== Homo sapiens C8orf82 (UPF0598 protein C8orf82) (entries 1 to 274 of 549) ==

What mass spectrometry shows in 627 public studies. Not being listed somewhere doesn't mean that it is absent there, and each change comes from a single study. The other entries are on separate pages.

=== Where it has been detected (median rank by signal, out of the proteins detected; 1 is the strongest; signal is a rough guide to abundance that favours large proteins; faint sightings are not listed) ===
- jejunal enterocytes; #280 of 6200 (1 study)
- jejunal mucosa; #310 of 6400 (1 study)
- NCI-H660 cells; #420 of 9500 (1 study)
- jejunal enteroids; #460 of 6700 (1 study)
- skin tumor; #490 of 6500 (1 study)
- prostate tumor orthograft (Homo sapiens with Mus musculus); #610 of 3000 (1 study)
- LNCaP AI cells; #1100 of 6700 (1 study)
- prostate cancer cells; #970 of 5500 (2 studies, 470 to 1500)
- imBMEP-A cells; #780 of 3500 (1 study)
- hepatocytes; #810 of 3500 (7 studies, 550 to 1400)
- intestinal organoid monolayers (Homo sapiens with microbial community); #1100 of 6300 (1 study)
- hepatocyte spheroids; #860 of 3200 (3 studies, 830 to 1700)
- kidney tubulointerstitium; #1300 of 6800 (1 study)
- Merkel cell carcinoma xenograft tumor (Homo sapiens with Mus musculus); #1600 of 11000 (1 study)
- adipocytes; #970 of 3700 (2 studies, 710 to 1200)
- LGG275 astrocytoma cells; #1200 of 5300 (1 study)
- occipital artery; #1100 of 4200 (1 study)
- primary hepatocytes; #1200 of 4900 (3 studies, 970 to 1300)
- left ventricle myocardium; #880 of 2700 (2 studies, 570 to 1200)
- heart; #1100 of 4200 (3 studies, 1000 to 1800)
- OVSAHO cells; #1200 of 5000 (1 study)
- KURAMOCHI cells; #1300 of 5100 (1 study)
- temporal artery; #1200 of 4200 (1 study)
- H441 cells; #1600 of 7700 (2 studies, 1500 to 1700)
- breast tumor; #1300 of 4700 (4 studies, 900 to 2400)
- LNCaP cells; #1400 of 6100 (6 studies, 860 to 2000)
- lung adenocarcinoma cells; #1600 of 7100 (2 studies, 1300 to 1800)
- heart left ventricle; #1400 of 5500 (3 studies, 550 to 1500)
- endometrium; #1200 of 4000 (1 study)
- medulloblastoma tumor; #1700 of 8300 (1 study)
- medulloblastoma; #1700 of 7700 (2 studies)
- liver; #1300 of 4700 (18 studies, middle half 1100 to 1600)
- right ventricle myocardium; #1000 of 2600 (1 study)
- choroid plexus organoids; #1600 of 6300 (1 study)
- Calu-3 cells (Homo sapiens with Severe acute respiratory syndrome coronavirus 2); #1800 of 7400 (4 studies, 510 to 3500)
- left ventricle; #1500 of 5000 (5 studies, 1200 to 1800)
- SW1463 cells; #2000 of 8600 (1 study)
- UPMM2 cells; #1200 of 3000 (1 study)
- interventricular septum; #1600 of 5400 (1 study)
- NUGC-4 cells; #1100 of 2300 (1 study)
- induced hepatocytes; #1700 of 5900 (1 study)
- thoracic aorta; #1800 of 6800 (1 study)
- Calu-3 cells; #1900 of 7400 (2 studies, 1700 to 2100)
- liver spheroids; #1400 of 3700 (2 studies, 760 to 2000)
- PC-3 cells; #1900 of 7200 (6 studies, 870 to 2100)
- AML cells; #1800 of 6300 (2 studies)
- TT cells; #2100 of 8100 (1 study)
- 22Rv1 cells; #1600 of 5200 (7 studies, 540 to 4000)
- skeletal muscle fibers; #1100 of 2200 (1 study)
- glioblastoma primary cells; #1300 of 3200 (1 study)
- UPMM3 cells; #1300 of 3200 (1 study)
- mobilized peripheral blood CD34+ cells; #2200 of 8300 (1 study)
- rectal cancer; #1500 of 4000 (1 study)
- kidney cortex; #1700 of 4600 (2 studies, 1400 to 1900)
- kidney; #1400 of 3100 (6 studies, 1100 to 2700)
- fibroblasts; #1700 of 4700 (3 studies, 1700 to 4700)
- RS4;11 cells; #1900 of 5800 (1 study)
- SNU-387 cells; #2100 of 6300 (2 studies, 250 to 3900)
- UPMD2 cells; #1500 of 3200 (1 study)
- leukemic stem/progenitor cells; #2300 of 7800 (1 study)
- colorectal adenoma; #2100 of 6300 (2 studies, 1800 to 2300)
- HSC-6 cells; #1500 of 3200 (1 study)
- AsPC-1 cells; #1700 of 4000 (3 studies, 1100 to 3100)
- U2OS cells; #2200 of 6600 (13 studies, middle half 1800 to 2600)
- blood outgrowth endothelial cells; #2400 of 8300 (1 study)
- LP-1 cells; #2400 of 8100 (1 study)
- hepatic progenitor cells; #1600 of 3400 (1 study)
- skeletal muscle myotubes; #1600 of 3400 (2 studies, 1300 to 1900)
- differentiated neural progenitor cells; #2100 of 5900 (1 study)
- cardiac microtissue; #1600 of 3300 (1 study)
- right atrial appendage; #1700 of 3900 (1 study)
- EOL-1 cells; #2100 of 5900 (1 study)
- NCI-H2030 cells; #2100 of 5600 (2 studies, 1700 to 2500)
- MV4-11 cells; #2200 of 6300 (6 studies, 1100 to 2400)
- hepatocyte-like cells; #1600 of 3300 (1 study)
- craniopharyngioma; #1700 of 3600 (1 study)
- germinal vesicle oocytes; #2200 of 6000 (1 study)
- AMO-1 cells; #2100 of 5300 (1 study)
- aortic endothelial cells; #2600 of 8600 (1 study)
- neural stem cells; #2600 of 8400 (2 studies, 2300 to 2900)
- OCI-AML3 cells; #2100 of 5200 (2 studies)
- exocrine pancreas; #2200 of 5800 (2 studies, 1200 to 3200)
- lung endothelial cells; #2700 of 8500 (1 study)
- iPSC-derived endothelial cells; #2400 of 6700 (1 study)
- brown adipocytes; #1600 of 3100 (1 study)
- left atrium; #2100 of 5300 (1 study)
- lung tumor; #2400 of 6800 (2 studies, 1700 to 3000)
- cardiac endothelial cells; #2700 of 8400 (1 study)
- liver endothelial cells; #2700 of 8400 (1 study)
- BT-474 cells; #2300 of 6100 (3 studies, 1700 to 2700)
- HEL cells; #2200 of 5500 (1 study)
- EBC-1 cells; #2400 of 7100 (1 study)
- HUVEC; #2700 of 8500 (3 studies, 2400 to 4900)
- adrenal medulla; #1500 of 2400 (1 study)
- MOLM-13 cells; #2600 of 7600 (2 studies, 2200 to 3000)
- CaOV3 cells; #2100 of 5000 (1 study)
- A549 cells (Homo sapiens with Influenza A virus); #2700 of 8600 (3 studies, 2100 to 4300)
- adrenal gland; #2500 of 6900 (2 studies, 2400 to 2500)
- OV231 cells; #2500 of 7200 (1 study)
- pancreatic islets; #2300 of 5800 (2 studies, 1700 to 2900)
- iPSC-derived neurons; #2600 of 7500 (4 studies, 1800 to 3100)
- JJN-3 cells; #2800 of 8400 (1 study)
- gastric cancer cell lines; #2600 of 7500 (1 study)
- myocardium; #1600 of 2800 (1 study)
- colorectal tumor; #3000 of 10000 (1 study)
- pancreatic cancer cell lines; #1800 of 3500 (1 study)
- cardiac organoids; #2200 of 5200 (2 studies, 1500 to 2900)
- right atrium; #2200 of 5200 (2 studies, 2000 to 2400)
- synovial fibroblasts; #2400 of 6000 (1 study)
- kidney endothelial cells; #2800 of 8500 (1 study)
- endothelial colony forming cells; #2800 of 8300 (1 study)
- liver metastasis; #2600 of 7000 (1 study)
- monocyte-derived macrophages; #2300 of 5700 (5 studies, 1100 to 3500)
- chronic lymphocytic leukemia cells; #1900 of 3800 (3 studies, 1300 to 2800)
- lymphoma cell lines; #3000 of 9100 (1 study)
- microglia; #2600 of 7200 (1 study)
- sperm; #2200 of 5000 (3 studies, 1500 to 3800)
- PSN1 cells; #2900 of 8900 (1 study)
- iPSC-derived macrophages; #2300 of 5300 (3 studies, 2100 to 2300)
- frontal cortex; #1900 of 3700 (3 studies, 1400 to 2200)
- HepG2 cells; #2500 of 6200 (17 studies, middle half 2000 to 3100)
- Caco-2 cells; #2400 of 6000 (4 studies, 1100 to 3000)
- 2-cell embryo; #2500 of 6100 (1 study)
- myospheres; #1600 of 2500 (1 study)
- H1299 cells; #2700 of 7500 (2 studies, 2000 to 3400)
- OVCAR-3 cells; #2900 of 8700 (2 studies, 2300 to 3600)
- RH36 cells; #2100 of 4300 (1 study)
- Panc-1 cells; #2600 of 6600 (5 studies, 1900 to 3500)
- MCF-7 cells; #2400 of 5900 (21 studies, middle half 1800 to 3200)
- iPSC-derived cardiomyocytes; #2600 of 6400 (4 studies, 1300 to 2800)
- LS180 cells; #3400 of 11000 (1 study)
- iPSC-derived microglia; #2700 of 6700 (2 studies, 2600 to 2700)
- NBL-S cells; #2000 of 3900 (1 study)
- DLD-1 cells; #2700 of 6600 (5 studies, 2200 to 3800)
- VL-17A cells; #2600 of 6100 (1 study)
- OE33 cells; #2200 of 4600 (2 studies, 2100 to 2400)
- peripheral blood mononuclear cells; #2500 of 5900 (2 studies, 1200 to 3900)
- A549-hACE2 cells; #2700 of 6700 (1 study)
- proximal tubular epithelial cells; #2700 of 6400 (1 study)
- ME-1 cells; #2500 of 5800 (1 study)
- enteroids; #2700 of 6300 (1 study)
- patient-derived tumoroids; #2700 of 6600 (1 study)
- pancreatic ductal adenocarcinoma xenograft (Homo sapiens with Mus musculus); #1800 of 2800 (1 study)
- A549 cells (Homo sapiens with Human adenovirus C serotype 5); #2500 of 5600 (1 study)
- bone marrow mesenchymal stromal cells; #2300 of 4800 (2 studies, 2300 to 2400)
- HEL92.1.7 cells; #2600 of 5800 (1 study)
- DKFZ-BT66 cells; #2600 of 5700 (1 study)
- A549-hACE2 cells (Homo sapiens with Severe acute respiratory syndrome coronavirus 2); #2800 of 6700 (1 study)
- MEG-01 cells; #2900 of 7300 (2 studies, 2200 to 3600)
- gingival fibroblasts (Homo sapiens with Human alphaherpesvirus 1); #2400 of 5200 (1 study)
- RKO cells; #2900 of 7300 (2 studies, 2400 to 3400)
- kidney tubules; #2400 of 5000 (1 study)
- glioblastoma cells; #2800 of 6800 (4 studies, 2400 to 4400)
- bone marrow plasma cells; #2100 of 3900 (1 study)
- A549 cells; #2900 of 7400 (16 studies, middle half 2600 to 3500)
- breast; #2800 of 6600 (2 studies, 2500 to 3000)
- LS174T cells; #2400 of 4700 (2 studies, 2200 to 2500)
- KM12C cells; #2800 of 6800 (1 study)
- occipital cortex; #2100 of 3800 (1 study)
- granulosa cells; #2300 of 4600 (2 studies, 2200 to 2400)
- 92-1 cells; #1900 of 2900 (1 study)
- PEO1 cells; #2700 of 6300 (1 study)
- medulla oblongata; #1900 of 2900 (1 study)
- peripheral blood AML blasts; #2600 of 5500 (1 study)
- diffuse intrinsic pontine glioma cells; #2100 of 3800 (1 study)
- HT-29 cells; #3000 of 7500 (5 studies, 1600 to 3400)
- pancreatic duct-like organoids; #2500 of 5200 (2 studies)
- ovarian tumor; #3000 of 7300 (3 studies, 2000 to 3700)
- Caco-2 cells (Homo sapiens with Severe acute respiratory syndrome coronavirus 2); #3000 of 7400 (1 study)
- iPSC-derived astrocytes; #2900 of 6800 (3 studies, 870 to 3900)
- teratoma; #2100 of 3400 (1 study)
- WaGa cells (Homo sapiens with Merkel cell polyomavirus); #2300 of 4200 (1 study)
- brain endothelial cells; #3200 of 8500 (1 study)
- SaOS-2 cells; #2900 of 7000 (1 study)
- mammary xenograft tumor (Homo sapiens with Mus musculus); #3200 of 8100 (1 study)
- KMS-34 cells; #2400 of 4700 (1 study)
- OECM-1 cells; #2900 of 6700 (1 study)
- NCI-H1975 cells; #3200 of 7900 (1 study)
- SCC-25 cells; #2000 of 3300 (1 study)
- SW48 cells; #2100 of 3400 (1 study)
- AGS cells; #2900 of 6500 (2 studies, 2400 to 3400)
- A-498 cells; #3100 of 7400 (1 study)
- OE19 cells; #2000 of 3200 (1 study)
- SH-SY5Y cells; #3100 of 7500 (11 studies, middle half 2300 to 3800)
- KM12SM cells; #2900 of 6700 (1 study)
- hepatic stellate cells; #2900 of 6400 (1 study)
- HCT116 cells; #2800 of 5900 (20 studies, middle half 2200 to 3300)
- double-positive cells; #2700 of 5800 (1 study)
- induced pluripotent stem cells; #3200 of 7900 (9 studies, middle half 3100 to 4600)
- mitral valve; #2000 of 3000 (1 study)
- Hs 766T cells; #1900 of 2700 (1 study)
- hippocampus; #2500 of 4800 (1 study)
- prostate cancer organoids; #3100 of 7100 (1 study)
- thyroid gland; #2300 of 4000 (1 study)
- mature monocyte-derived dendritic cells (Homo sapiens with human herpesvirus 1); #2300 of 3800 (1 study)
- neurons; #2800 of 5800 (1 study)
- skin fibroblasts; #2500 of 4400 (3 studies, 1700 to 3700)
- coronary artery endothelial cells; #2600 of 4800 (2 studies, 2500 to 2600)
- iPSC-derived dopaminergic neurons; #3500 of 8800 (1 study)
- Huh7 cells; #3200 of 7500 (8 studies, middle half 2400 to 3600)
- LS1034 cells; #3300 of 7900 (1 study)
- mesenchymal stem cells; #3100 of 6800 (3 studies, 1600 to 4400)
- OMM2.3 cells; #2100 of 3300 (1 study)
- colon goblet cells; #3100 of 6800 (1 study)
- cerebellum; #2200 of 3600 (2 studies, 1900 to 2600)
- AML blasts; #2800 of 5800 (2 studies, 2600 to 3100)
- pancreatic neuroendocrine neoplasm; #3100 of 7000 (1 study)
- PeTa cells; #2300 of 3700 (1 study)
- white matter; #2700 of 5200 (2 studies, 2400 to 3100)
- A549 cells (Homo sapiens with Influenza B virus); #2700 of 5300 (1 study)
- intestinal epithelial cell monolayers; #2800 of 5500 (1 study)
- SK-N-BE(2) cells; #3100 of 6600 (2 studies, 2800 to 3300)
- CuFi-5 cells; #2300 of 3700 (1 study)
- iPSC-derived neural cells; #3400 of 8300 (1 study)
- CD4+ T cells; #3300 of 7700 (2 studies, 2900 to 3700)
- acute myeloid leukemia cells; #2500 of 4300 (1 study)
- Kasumi-1 cells; #2700 of 5000 (2 studies, 2300 to 3100)
- MEL202 R625G-DEG cells; #3400 of 7900 (1 study)
- pheochromocytoma cells; #2300 of 3600 (1 study)
- peripheral blood leukemia cells; #2900 of 5600 (3 studies, 2800 to 3700)
- pancreatic cancer cells; #3200 of 7000 (2 studies, 2300 to 4200)
- SK-BR-3 cells; #2600 of 4400 (2 studies, 1800 to 3300)
- RD cells; #3400 of 7700 (2 studies, 2800 to 3900)
- OCI-Ly1 cells; #3400 of 7900 (1 study)
- HCC1937 cells; #2500 of 4100 (1 study)
- lung; #3300 of 7300 (4 studies, 2900 to 3600)
- 1321N1 cells; #4000 of 11000 (1 study)
- pancreas; #3100 of 6300 (2 studies, 2900 to 3200)
- DKFZ-BT40 cells; #2900 of 5600 (1 study)
- parietal cortex; #2400 of 3700 (1 study)
- HEK293T cells (Homo sapiens with Severe acute respiratory syndrome coronavirus 2); #2900 of 5200 (1 study)
- U-87 MG cells; #3500 of 7900 (2 studies, 3100 to 3900)
- articular chondrocytes; #3400 of 7200 (1 study)
- cortical organoids; #2900 of 5500 (2 studies, 2600 to 3300)
- astrocytes; #2800 of 4800 (2 studies, 2200 to 3300)
- HFF-1 cells; #3200 of 6500 (2 studies, 2600 to 3800)
- cultured cancer cells; #3600 of 8300 (1 study)
- NCI-H929 cells; #3700 of 8500 (1 study)
- organotypic epidermis; #3300 of 6700 (1 study)
- N/TERT-1 keratinocytes; #3300 of 6900 (1 study)
- BxPC-3 cells; #2300 of 3400 (2 studies)
- iPSC-derived midbrain dopaminergic neurons; #3300 of 6800 (2 studies, 3100 to 3500)
- kidney organoids; #2500 of 3800 (2 studies, 2100 to 2900)
- cancer-associated fibroblasts; #3300 of 6700 (2 studies, 2700 to 3900)
- HaCaT cells; #3800 of 9000 (2 studies, 3600 to 4100)
- telencephalic organoids; #3100 of 5900 (1 study)
- SNU-C5 cells (Homo sapiens with Escherichia coli); #3900 of 9100 (1 study)
- SIG-M5 cells; #3100 of 5800 (1 study)
- bladder cancer cell lines; #2800 of 4900 (1 study)
- colon; #2800 of 4600 (4 studies, 1700 to 3000)
- SK-MEL-147 cells; #3600 of 8000 (1 study)
- pancreatic stellate cells; #2600 of 4200 (1 study)
- monocyte-derived mature dendritic cells (Homo sapiens with Human alphaherpesvirus 1); #2600 of 3900 (1 study)
- SUM159PT cells; #3100 of 5600 (2 studies, 2600 to 3500)
- SK-MEL-239 cells; #2800 of 4700 (1 study)
- SNU-C5 cells; #3700 of 8000 (1 study)
- SK-N-BE(2) cells (Homo sapiens with Human alphaherpesvirus 3); #3100 of 5600 (1 study)
- ovarian carcinoma; #2700 of 4400 (1 study)
- Jurkat cells; #3600 of 7500 (6 studies, 2600 to 3800)
- UT-7 cells; #3200 of 5900 (1 study)
- HEK293A cells; #2700 of 4400 (1 study)
- WM239A cells; #3500 of 7200 (1 study)
- neuroblastoma cells; #2600 of 3800 (1 study)
- skin organoid epidermis; #3500 of 7100 (1 study)
- PL-21 cells; #3200 of 5700 (1 study)
- Ishikawa cells; #3400 of 6800 (1 study)
- bile duct; #2800 of 4600 (1 study)
- mature monocyte-derived dendritic cells; #2600 of 3800 (1 study)
- OVCAR-8 cells; #3300 of 6300 (2 studies, 2100 to 4600)
- skin; #2600 of 3800 (2 studies, 1800 to 3300)
- HL-60 cells; #3200 of 5700 (1 study)
- HEK293T cells; #3500 of 7100 (17 studies, middle half 3000 to 4200)
- iPSC-derived cardiac cells; #3500 of 6800 (1 study)
- colorectal cancer organoids; #3400 of 6300 (2 studies, 2900 to 3800)